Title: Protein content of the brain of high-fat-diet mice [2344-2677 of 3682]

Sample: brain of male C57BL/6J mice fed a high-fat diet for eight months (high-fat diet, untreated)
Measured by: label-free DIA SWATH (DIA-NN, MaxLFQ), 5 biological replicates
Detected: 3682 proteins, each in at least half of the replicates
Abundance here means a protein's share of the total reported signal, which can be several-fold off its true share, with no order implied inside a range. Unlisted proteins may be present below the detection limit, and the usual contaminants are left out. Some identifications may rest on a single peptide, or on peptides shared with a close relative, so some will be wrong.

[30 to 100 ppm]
gene,protein id,protein name
Abcb6,Q9DC29,ATP-binding cassette sub-family B member 6
Abcg2,Q7TMS5,Broad substrate specificity ATP-binding cassette transporter ABCG2
Abhd10,Q6PE15,"Palmitoyl-protein thioesterase ABHD10, mitochondrial"
Abhd6,Q8R2Y0,Monoacylglycerol lipase ABHD6
Ablim1,Q8K4G5,Actin-binding LIM protein 1
Acaca,Q5SWU9,Acetyl-CoA carboxylase 1
Acan,Q61282,Aggrecan core protein
Acbd6,Q9D061,Acyl-CoA-binding domain-containing protein 6
Acsl3,Q9CZW4,Fatty acid CoA ligase Acsl3
Actr10,Q9QZB7,Actin-related protein 10
Adcy1,O88444,Adenylate cyclase type 1
Adrm1,Q9JKV1,Proteasomal ubiquitin receptor ADRM1
Afdn,Q9QZQ1,Afadin
Agap1,Q8BXK8,"Arf-GAP with GTPase, ANK repeat and PH domain-containing protein 1"
Akt1s1,Q9D1F4,Proline-rich AKT1 substrate 1
Ankfy1,Q810B6,Rabankyrin-5
Anxa2,P07356,Annexin A2
Api5,O35841,Apoptosis inhibitor 5
Apip,Q9WVQ5,Methylthioribulose-1-phosphate dehydratase
Aplp2,Q06335,Amyloid beta precursor like protein 2
Aqp4,P55088,Aquaporin-4
Arf2,Q8BSL7,ADP-ribosylation factor 2
Arhgap21,Q6DFV3,Rho GTPase-activating protein 21
Arhgap26,Q6ZQ82,Rho GTPase-activating protein 26
Arl2,Q9D0J4,ADP-ribosylation factor-like protein 2
Asb6,Q91ZU1,Ankyrin repeat and SOCS box protein 6
Aspscr1,Q8VBT9,Tether containing UBX domain for GLUT4
Atl2,Q6PA06,Atlastin-2
Atp8a2,P98200,Phospholipid-transporting ATPase IB
Bag5,Q8CI32,BAG family molecular chaperone regulator 5
Begain,Q68EF6,Brain-enriched guanylate kinase-associated protein
Bola1,Q9D8S9,BolA-like protein 1
Braf,P28028,Serine/threonine-protein kinase B-raf
Brinp1,Q920P3,BMP/retinoic acid-inducible neural-specific protein 1
C2cd4c,Q5HZI2,C2 calcium-dependent domain-containing protein 4C
Ca14,Q9WVT6,Carbonic anhydrase 14
Ca4,Q64444,Carbonic anhydrase 4
Cacna1a,P97445,Voltage-dependent P/Q-type calcium channel subunit alpha-1A
Cacna1e,Q61290,Voltage-dependent R-type calcium channel subunit alpha-1E
Calcoco1,Q8CGU1,Calcium-binding and coiled-coil domain-containing protein 1
Camkk1,Q8VBY2,Calcium/calmodulin-dependent protein kinase kinase 1
Camsap2,Q8C1B1,Calmodulin-regulated spectrin-associated protein 2
Camsap3,Q80VC9,Calmodulin-regulated spectrin-associated protein 3
Capn1,O35350,Calpain-1 catalytic subunit
Cbx3,P23198,Chromobox protein homolog 3
Ccar1,Q8CH18,Cell division cycle and apoptosis regulator protein 1
Cd34,Q64314,Hematopoietic progenitor cell antigen CD34
Cdc42bpb,Q7TT50,Serine/threonine-protein kinase MRCK beta
Cdh10,P70408,Cadherin-10
Chgb,P16014,Secretogranin-1
Chil3,O35744,Chitinase-like protein 3
Chm,Q9QXG2,Rab proteins geranylgeranyltransferase component A 1
Chmp7,Q8R1T1,Charged multivesicular body protein 7
Cirbp,P60824,Cold-inducible RNA-binding protein
Clic1,Q9Z1Q5,Chloride intracellular channel protein 1
Cmtm4,Q8CJ61,CKLF-like MARVEL transmembrane domain-containing protein 4
Cnpy2,Q9QXT0,Protein canopy homolog 2
Comtd1,Q8BIG7,Catechol O-methyltransferase domain-containing protein 1
Copg1,Q9QZE5,Coatomer subunit gamma-1
Coq7,P97478,"NADPH-dependent 3-demethoxyubiquinone 3-hydroxylase, mitochondrial"
Coq9,Q8K1Z0,"Ubiquinone biosynthesis protein COQ9, mitochondrial"
Cpm,Q80V42,Carboxypeptidase M
Cpox,P36552,"Oxygen-dependent coproporphyrinogen-III oxidase, mitochondrial"
Crbn,Q8C7D2,Protein cereblon
Creld1,Q91XD7,Protein disulfide isomerase Creld1
Cul4b,A2A432,Cullin-4B
Dab2ip,Q3UHC7,Disabled homolog 2-interacting protein
Dcaf7,P61963,DDB1- and CUL4-associated factor 7
Dcps,Q9DAR7,m7GpppX diphosphatase
Dcun1d1,Q9QZ73,DCN1-like protein 1
Ddx3y,Q62095,ATP-dependent RNA helicase DDX3Y
Dek,Q7TNV0,Protein DEK
Dgkg,Q91WG7,Diacylglycerol kinase gamma
Dhrs13,Q5SS80,Dehydrogenase/reductase SDR family member 13
Dhrs7,Q9CXR1,Dehydrogenase/reductase SDR family member 7
Dip2a,Q8BWT5,Disco-interacting protein 2 homolog A
Dnaja3,Q99M87,"DnaJ homolog subfamily A member 3, mitochondrial"
Dnajb1,Q9QYJ3,DnaJ homolog subfamily B member 1
Dnajb2,Q9QYI5,DnaJ homolog subfamily B member 2
Dnajc7,Q9QYI3,DnaJ homolog subfamily C member 7
Dnal1,Q05A62,Dynein axonemal light chain 1
Dpy30,Q99LT0,Protein dpy-30 homolog
Drap1,Q9D6N5,Dr1-associated corepressor
Drg1,P32233,Developmentally-regulated GTP-binding protein 1
Dtd2,Q8BHA3,D-aminoacyl-tRNA deacylase 2
Dtna,Q9D2N4,Dystrobrevin alpha
Dtymk,P97930,Thymidylate kinase
Eci2,Q9WUR2,Enoyl-CoA delta isomerase 2
Efnb3,O35393,Ephrin-B3
Ehd4,Q9EQP2,EH domain-containing protein 4
Eif3g,Q9Z1D1,Eukaryotic translation initiation factor 3 subunit G
Eif3i,Q9QZD9,Eukaryotic translation initiation factor 3 subunit I
Eif4g3,Q80XI3,Eukaryotic translation initiation factor 4 gamma 3
Emb,P21995,Embigin
Emc8,O70378,ER membrane protein complex subunit 8
Eny2,Q9JIX0,Transcription and mRNA export factor ENY2
Erc1,Q99MI1,ELKS/Rab6-interacting/CAST family member 1
Eva1a,Q91WM6,Protein eva-1 homolog A
Ewsr1,Q61545,RNA-binding protein EWS
Exoc1,Q8R3S6,Exocyst complex component 1
Faf2,Q3TDN2,FAS-associated factor 2
Fahd1,Q8R0F8,"Oxaloacetate tautomerase FAHD1, mitochondrial"
FAM120A,Q6A0A9,Constitutive coactivator of PPAR-gamma-like protein 1
Fam171b,Q14CH0,Protein FAM171B
Fam98b,Q80VD1,Protein FAM98B
Fbp1,Q9QXD6,"Fructose-1,6-bisphosphatase 1"
Fgg,Q8VCM7,Fibrinogen gamma chain
Fhl1,P97447,Four and a half LIM domains protein 1
Fibp,Q9JI19,Acidic fibroblast growth factor intracellular-binding protein
Frrs1l,B1AXV0,DOMON domain-containing protein FRRS1L
Fuom,Q8R2K1,Fucose mutarotase
Gabbr2,Q80T41,Gamma-aminobutyric acid type B receptor subunit 2
Gabra4,Q9D6F4,Gamma-aminobutyric acid receptor subunit alpha-4
Gbe1,Q9D6Y9,"1,4-alpha-glucan-branching enzyme"
Gcdh,Q60759,"Glutaryl-CoA dehydrogenase, mitochondrial"
Gcn1,E9PVA8,Stalled ribosome sensor GCN1
Gfer,P56213,FAD-linked sulfhydryl oxidase ALR
Gfod1,Q3UHD2,Glucose-fructose oxidoreductase domain-containing protein 1
Gga3,Q8BMI3,ADP-ribosylation factor-binding protein GGA3
Ggct,Q9D7X8,Gamma-glutamylcyclotransferase
Gpr162,Q3UN16,Probable G-protein coupled receptor 162
Gpsm1,Q6IR34,G-protein-signaling modulator 1
Grm1,P97772,Metabotropic glutamate receptor 1
Gsdme,Q9Z2D3,Gasdermin-E
Gstt1,Q64471,Glutathione S-transferase theta-1
Gtf2i,Q9ESZ8,General transcription factor II-I
Hace1,Q3U0D9,E3 ubiquitin-protein ligase HACE1
Hapln4,Q80WM4,Hyaluronan and proteoglycan link protein 4
Hdac11,Q91WA3,Histone deacetylase 11
Hdhd3,Q9CYW4,Haloacid dehalogenase-like hydrolase domain-containing protein 3
Hid1,Q8R1F6,Protein HID1
Hmgcs1,Q8JZK9,"Hydroxymethylglutaryl-CoA synthase, cytoplasmic"
Hmgcs2,P54869,"Hydroxymethylglutaryl-CoA synthase, mitochondrial"
Hook3,Q8BUK6,Protein Hook homolog 3
Hspg2,Q05793,Basement membrane-specific heparan sulfate proteoglycan core protein
Iah1,Q9DB29,Isoamyl acetate-hydrolyzing esterase 1 homolog
Ica1,P97411,Islet cell autoantigen 1
Igsf21,Q7TNR6,Immunoglobulin superfamily member 21
Ilk,O55222,Scaffold protein ILK
Iqgap2,Q3UQ44,Ras GTPase-activating-like protein IQGAP2
Isoc1,Q91V64,Isochorismatase domain-containing protein 1
Isyna1,Q9JHU9,Inositol-3-phosphate synthase 1
Kalrn,A2CG49,Kalirin
Kcnc3,Q63959,Voltage-gated potassium channel KCNC3
Kcnd2,Q9Z0V2,A-type voltage-gated potassium channel KCND2
Kcnj10,Q9JM63,ATP-sensitive inward rectifier potassium channel 10
Kcnq2,Q9Z351,Potassium voltage-gated channel subfamily KQT member 2
L2hgdh,Q91YP0,"L-2-hydroxyglutarate dehydrogenase, mitochondrial"
Lamb2,Q61292,Laminin subunit beta-2
Lamc1,P02468,Laminin subunit gamma-1
Lamp2,P17047,Lysosome-associated membrane glycoprotein 2
Lamp5,Q9D387,Lysosome-associated membrane glycoprotein 5
Lclat1,Q3UN02,Lysocardiolipin acyltransferase 1
Lman2,Q9DBH5,Vesicular integral-membrane protein VIP36
Lnpep,Q8C129,Leucyl-cystinyl aminopeptidase
Lnpk,Q7TQ95,Endoplasmic reticulum junction formation protein lunapark
Lrrc4b,P0C192,Leucine-rich repeat-containing protein 4B
Lrrc8a,Q80WG5,Volume-regulated anion channel subunit LRRC8A
Magi2,Q9WVQ1,"Membrane-associated guanylate kinase, WW and PDZ domain-containing protein 2"
Map2k6,P70236,Dual specificity mitogen-activated protein kinase kinase 6
Mapk8ip3,Q9ESN9,C-Jun-amino-terminal kinase-interacting protein 3
Mark1,Q8VHJ5,Serine/threonine-protein kinase MARK1
Mff,Q6PCP5,Mitochondrial fission factor
Mon2,Q80TL7,Protein MON2 homolog
Mpp3,O88910,MAGUK p55 subfamily member 3
Mrpl38,Q8K2M0,Large ribosomal subunit protein mL38
Mrps22,Q9CXW2,Small ribosomal subunit protein mS22
Mrps23,Q8VE22,Small ribosomal subunit protein mS23
Mrrf,Q9D6S7,"Ribosome-recycling factor, mitochondrial"
Msra,Q9D6Y7,Mitochondrial peptide methionine sulfoxide reductase
Msrb2,Q78J03,"Methionine-R-sulfoxide reductase B2, mitochondrial"
Mta3,Q924K8,Metastasis-associated protein MTA3
Mtfp1,Q9CRB8,Mitochondrial fission process protein 1
Mtmr2,Q9Z2D1,"Phosphatidylinositol-3,5-bisphosphate 3-phosphatase MTMR2"
Mtmr9,Q9Z2D0,Myotubularin-related protein 9
Mtss2,Q6P9S0,Protein MTSS 2
Mug1,P28665,Murinoglobulin-1
Myo1b,P46735,Unconventional myosin-Ib
Myo1d,Q5SYD0,Unconventional myosin-Id
Nadk2,Q8C5H8,"NAD kinase 2, mitochondrial"
Nans,Q99J77,N-acetylneuraminate-9-phosphate synthase
Nck2,O55033,Cytoplasmic protein NCK2
Ndel1,Q9ERR1,Nuclear distribution protein nudE-like 1
Nectin1,Q9JKF6,Nectin-1
Nedd4l,Q8CFI0,E3 ubiquitin-protein ligase NEDD4-like
Neo1,P97798,Neogenin
Nid1,P10493,Nidogen-1
Nipsnap3b,Q9CQE1,Protein NipSnap homolog 3B
Nisch,Q80TM9,Nischarin
Nit1,Q8VDK1,Deaminated glutathione amidase
Nit2,Q9JHW2,Omega-amidase NIT2
Nlgn2,Q69ZK9,Neuroligin-2
Nova2,A0A1W2P872,RNA-binding protein Nova-2
Nudt5,Q9JKX6,ADP-sugar pyrophosphatase
Nup155,Q99P88,Nuclear pore complex protein Nup155
Nup160,Q9Z0W3,Nuclear pore complex protein Nup160
Nwd2,Q6P5U7,NACHT and WD repeat domain-containing protein 2
Oplah,Q8K010,5-oxoprolinase
Pbdc1,Q9D0B6,Protein PBDC1
Pcnp,Q6P8I4,PEST proteolytic signal-containing nuclear protein
Pde6d,O55057,"Retinal rod rhodopsin-sensitive cGMP 3',5'-cyclic phosphodiesterase subunit delta"
Pdpr,Q7TSQ8,"Pyruvate dehydrogenase phosphatase regulatory subunit, mitochondrial"
Pepd,Q11136,Xaa-Pro dipeptidase
Pgam5,Q8BX10,"Serine/threonine-protein phosphatase PGAM5, mitochondrial"
Pi4k2a,Q2TBE6,Phosphatidylinositol 4-kinase type 2-alpha
Pick1,Q62083,PRKCA-binding protein
Pik3c3,Q6PF93,Phosphatidylinositol 3-kinase catalytic subunit type 3
Pik3r4,Q8VD65,Phosphoinositide 3-kinase regulatory subunit 4
Pip4p1,Q3TWL2,"Type 1 phosphatidylinositol 4,5-bisphosphate 4-phosphatase"
Plbd2,Q3TCN2,Putative phospholipase B-like 2
Plch2,A2AP18,"1-phosphatidylinositol 4,5-bisphosphate phosphodiesterase eta-2"
Plxnb1,Q8CJH3,Plexin-B1
Pmm1,O35621,Phosphomannomutase 1
Pmpcb,Q9CXT8,Mitochondrial-processing peptidase subunit beta
Polk,Q9QUG2,DNA polymerase kappa
Pomgnt2,Q8BW41,"Protein O-linked-mannose beta-1,4-N-acetylglucosaminyltransferase 2"
Ppfia2,Q8BSS9,Liprin-alpha-2
Ppil1,Q9D0W5,Peptidyl-prolyl cis-trans isomerase-like 1
Ppm1f,Q8CGA0,Protein phosphatase 1F
Ppp6r2,Q8R3Q2,Serine/threonine-protein phosphatase 6 regulatory subunit 2
Prickle2,Q80Y24,Prickle-like protein 2
Prkaa2,Q8BRK8,5'-AMP-activated protein kinase catalytic subunit alpha-2
Prmt8,Q6PAK3,Protein arginine N-methyltransferase 8
Prpf31,Q8CCF0,U4/U6 small nuclear ribonucleoprotein Prp31
Prune1,Q8BIW1,Exopolyphosphatase PRUNE1
Prune2,Q52KR3,Protein prune homolog 2
Ptbp1,P17225,Polypyrimidine tract-binding protein 1
Ptgds,O09114,Prostaglandin-H2 D-isomerase
Ptp4a1,Q63739,Protein tyrosine phosphatase type IVA 1
Ptpn5,P54830,Tyrosine-protein phosphatase non-receptor type 5
Puf60,Q3UEB3,Poly(U)-binding-splicing factor PUF60
Qars1,Q8BML9,Glutamine--tRNA ligase
Rab11fip2,G3XA57,Rab11 family-interacting protein 2
Rab17,P35292,Ras-related protein Rab-17
Raly,Q64012,RNA-binding protein Raly
Rangap1,P46061,Ran GTPase-activating protein 1
Rap1gap2,Q5SVL6,Rap1 GTPase-activating protein 2
Rbm3,O89086,RNA-binding protein 3
Reps2,Q80XA6,RalBP1-associated Eps domain-containing protein 2
Rexo2,Q9D8S4,"Oligoribonuclease, mitochondrial"
Rgs14,P97492,Regulator of G-protein signaling 14
Rhog,P84096,Rho-related GTP-binding protein RhoG
Rmdn3,Q3UJU9,Regulator of microtubule dynamics protein 3
Rnf141,Q99MB7,RING finger protein 141
Rnf165,Rnf165,
Rpl13,P47963,Large ribosomal subunit protein eL13
Rpl13a,P19253,Large ribosomal subunit protein uL13
Rpl14,Q9CR57,Large ribosomal subunit protein eL14
Rpl18a,P62717,Large ribosomal subunit protein eL20
Rpl34,Q9D1R9,Large ribosomal subunit protein eL34
Rpl35a,O55142,Large ribosomal subunit protein eL33
Rpl7a,P12970,Large ribosomal subunit protein eL8
Rpl8,P62918,Large ribosomal subunit protein uL2
Rsu1,Q01730,Ras suppressor protein 1
RtcA,Q9D7H3,RNA 3'-terminal phosphate cyclase
Rtn4ip1,Q924D0,"NAD(P)H oxidoreductase RTN4IP1, mitochondrial"
Rwdd4,Q9CPR1,RWD domain-containing protein 4
Sardh,Q99LB7,"Sarcosine dehydrogenase, mitochondrial"
Scamp3,O35609,Secretory carrier-associated membrane protein 3
Scn1a,A2APX8,Sodium channel protein type 1 subunit alpha
Scn1b,P97952,Sodium channel regulatory subunit beta-1
Scoc,Q78YZ6,Short coiled-coil protein
Scrg1,O88745,Scrapie-responsive protein 1
Sdk2,Q6V4S5,Protein sidekick-2
Sgsm1,Q8BPQ7,Small G protein signaling modulator 1
Sh2d5,Q8JZW5,SH2 domain-containing protein 5
Shmt2,Q9CZN7,"Serine hydroxymethyltransferase, mitochondrial"
Slc25a10,Q9QZD8,Mitochondrial dicarboxylate carrier
Slc30a9,Q5IRJ6,"Proton-coupled zinc antiporter SLC30A9, mitochondrial"
Slc4a1,P04919,Band 3 anion transport protein
Slc4a7,Q8BTY2,Sodium bicarbonate cotransporter 3
Slc6a3,Q61327,Sodium-dependent dopamine transporter
Slc7a14,Q8BXR1,Solute carrier family 7 member 14
Slirp,Q9D8T7,"SRA stem-loop-interacting RNA-binding protein, mitochondrial"
Slitrk1,Q810C1,SLIT and NTRK-like protein 1
Smarca2,Q6DIC0,SWI/SNF-related matrix-associated actin-dependent regulator of chromatin subfamily A member 2
Smpd1,Q04519,Sphingomyelin phosphodiesterase
Snap29,Q9ERB0,Synaptosomal-associated protein 29
Sncg,Q9Z0F7,Gamma-synuclein
Snrnp200,Q6P4T2,U5 small nuclear ribonucleoprotein 200 kDa helicase
Snrpf,P62307,Small nuclear ribonucleoprotein F
Snu13,Q9D0T1,NHP2-like protein 1
Sorcs2,Q9EPR5,VPS10 domain-containing receptor SorCS2
Spart,Q8R1X6,Spartin
Sqstm1,Q64337,Sequestosome-1
Src,P05480,Proto-oncogene tyrosine-protein kinase Src
Srpk2,O54781,SRSF protein kinase 2
Srrt,Q99MR6,Serrate RNA effector molecule homolog
Stx16,Q8BVI5,Syntaxin-16
Stx6,Q9JKK1,Syntaxin-6
Sv2c,Q69ZS6,Synaptic vesicle glycoprotein 2C
Tagln2,Q9WVA4,Transgelin-2
Tars3,Q8BLY2,"Threonine--tRNA ligase 2, cytoplasmic"
Tbc1d17,Q8BYH7,TBC1 domain family member 17
Tbcc,Q8VCN9,Tubulin-specific chaperone C
Tecpr1,Q80VP0,Tectonin beta-propeller repeat-containing protein 1
Tenm3,Q9WTS6,Teneurin-3
Tenm4,Q3UHK6,Teneurin-4
Tfrc,Q62351,Transferrin receptor protein 1
Thtpa,Q8JZL3,Thiamine-triphosphatase
Tial1,P70318,Nucleolysin TIAR
Tinagl1,Q99JR5,Tubulointerstitial nephritis antigen-like
Tiprl,Q8BH58,TIP41-like protein
Tjp2,Q9Z0U1,Tight junction protein 2
Tm9sf2,P58021,Transmembrane 9 superfamily member 2
Tm9sf4,Q8BH24,Transmembrane 9 superfamily member 4
Tmco1,Q921L3,Calcium load-activated calcium channel
Tmed10,Q9D1D4,Transmembrane emp24 domain-containing protein 10
Tnik,P83510,Traf2 and NCK-interacting protein kinase
Top2b,Q64511,DNA topoisomerase 2-beta
Trappc1,Q5NCF2,Trafficking protein particle complex subunit 1
Trappc6b,Q9D289,Trafficking protein particle complex subunit 6B
Trim46,Q7TNM2,Tripartite motif-containing protein 46
Trnt1,Q8K1J6,"CCA tRNA nucleotidyltransferase 1, mitochondrial"
Trp53i11,Q4QQM4,Tumor protein p53-inducible protein 11
Tspan2,Q922J6,Tetraspanin-2
Txndc12,Q9CQU0,Thioredoxin domain-containing protein 12
Uap1l1,Q3TW96,UDP-N-acetylhexosamine pyrophosphorylase-like protein 1
Ube2d1,P61080,Ubiquitin-conjugating enzyme E2 D1
Ube3c,Q80U95,Ubiquitin-protein ligase E3C
Ubl4a,P21126,Ubiquitin-like protein 4A
Uggt1,Q6P5E4,UDP-glucose:glycoprotein glucosyltransferase 1
Uox,P25688,Uricase
Uqcc1,Q9CWU6,Ubiquinol-cytochrome c reductase complex assembly factor 1
Usp11,Q99K46,Ubiquitin carboxyl-terminal hydrolase 11
Vamp7,P70280,Vesicle-associated membrane protein 7
Vps16,Q920Q4,Vacuolar protein sorting-associated protein 16 homolog
Vps4a,Q8VEJ9,Vacuolar protein sorting-associated protein 4A
Wdfy1,E9Q4P1,WD repeat and FYVE domain-containing protein 1
Wdr20,Q9D5R2,WD repeat-containing protein 20
Wdr54,Q9R0D8,WD repeat-containing protein 54
Yap1,P46938,Transcriptional coactivator YAP1
Yes1,Q04736,Tyrosine-protein kinase Yes
Zfyve1,Q810J8,Zinc finger FYVE domain-containing protein 1